== PPIB, Peptidyl-prolyl cis-trans isomerase B, Equus caballus ==

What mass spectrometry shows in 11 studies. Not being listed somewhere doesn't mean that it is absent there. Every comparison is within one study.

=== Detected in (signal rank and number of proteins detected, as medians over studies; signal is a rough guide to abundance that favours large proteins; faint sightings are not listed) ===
superficial digital flexor tendon [no. 110 of 4600 (1 study)]
articular cartilage [no. 110 of 3000 (1 study)]
common digital extensor tendon [no. 120 of 3800 (1 study)]
endometrium [no. 95 of 2000 (1 study)]
deep digital flexor tendon [no. 150 of 3900 (1 study)]
myofibroblasts [no. 220 of 3200 (1 study)]
seminal plasma [no. 140 of 550 (1 study)]
yolk sac fluid [no. 220 of 660 (1 study)]
right ventricle [no. 650 of 4600 (1 study)]
right atrium [no. 700 of 3900 (2 studies, 580 to 830)]
left ventricle [no. 750 of 3600 (2 studies, 600 to 900)]
left atrium [no. 850 of 3100 (3 studies, 650 to 940)]
dental pulp [no. 540 of 880 (1 study)]

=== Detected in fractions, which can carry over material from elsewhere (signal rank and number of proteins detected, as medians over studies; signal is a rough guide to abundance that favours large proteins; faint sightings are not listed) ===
co-culture, culture medium [no. 110 of 600 (1 study)]
superficial digital flexor tendon, interfascicular matrix [no. 89 of 370 (1 study)]
myofibroblasts, culture medium [no. 140 of 610 (1 study)]